MGST1 (Microsomal glutathione S-transferase 1) in Sus scrofa

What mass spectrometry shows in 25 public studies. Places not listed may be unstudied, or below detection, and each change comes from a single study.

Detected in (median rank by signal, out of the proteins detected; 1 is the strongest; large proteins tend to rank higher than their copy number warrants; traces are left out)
* liver [no. 190 of 1500 (1 study)]
* monocyte-derived macrophages [no. 72 of 170 (1 study)]
* lung [no. 450 of 6100 (1 study)]
* monocyte-derived macrophages (Sus scrofa with Suid alphaherpesvirus 1) [no. 89 of 200 (1 study)]
* monocyte-derived macrophages (Sus scrofa with African swine fever virus) [no. 110 of 270 (1 study)]
* liver [no. 460 of 3700 (2 studies, 300 to 620)]
* pancreatic ductal organoids [no. 990 of 8300 (1 study)]
* breast [no. 550 of 2200 (1 study)]
* proximal colon [no. 780 of 3500 (1 study)]
* duodenum [no. 830 of 3500 (1 study)]
* distal colon [no. 830 of 3200 (1 study)]
* heart [no. 610 of 1700 (3 studies, 420 to 940)]
* lung [no. 1000 of 4600 (1 study)]
* granulosa cells [no. 990 of 3700 (2 studies, 790 to 1200)]
* anterior pituitary cells [no. 1400 of 6400 (1 study)]
* jejunum [no. 1100 of 3500 (1 study)]
* jejunum [no. 710 of 1300 (1 study)]
* cecum [no. 1200 of 3500 (1 study)]
* kidney [no. 1200 of 3300 (1 study)]
* caudate nucleus [no. 1500 of 5100 (1 study)]
* jejunum (Sus scrofa domesticus with Porcine epidemic diarrhea virus) [no. 810 of 1300 (1 study)]
* glomerulus [no. 840 of 1400 (1 study)]
* heart [no. 880 of 1400 (1 study)]
* lung upper lobe [no. 1400 of 2900 (1 study)]
* lung lower lobe [no. 1500 of 3200 (1 study)]
* heart left ventricle [no. 1700 of 3500 (1 study)]
* airway leukocytes [no. 1700 of 2400 (1 study)]
* cerebral cortex [no. 2600 of 4600 (1 study)]

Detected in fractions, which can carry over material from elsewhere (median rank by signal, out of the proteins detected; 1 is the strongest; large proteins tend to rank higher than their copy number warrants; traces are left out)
* liver, microsomes [no. 140 of 1000 (2 studies, 48 to 230)]

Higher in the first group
* 6 months vs 0 months old, large-body Lijiang pigs, in longissimus dorsi muscle of large-body Lijiang pigs: 6x (n=3)

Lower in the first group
* postnatal day 28 vs adult, in liver microsomes of Göttingen minipigs: 4.2x (n=4)
* postnatal day 7 vs adult, in liver microsomes of Göttingen minipigs: 5.8x (n=4)
* postnatal day 3 vs adult, in liver microsomes of Göttingen minipigs: 8.3x (n=4)
* postnatal day 1 vs adult, in liver microsomes of Göttingen minipigs: 16x (n=4)
* gestational day 108 vs adult, in liver microsomes of Göttingen minipigs: 11x (n=4)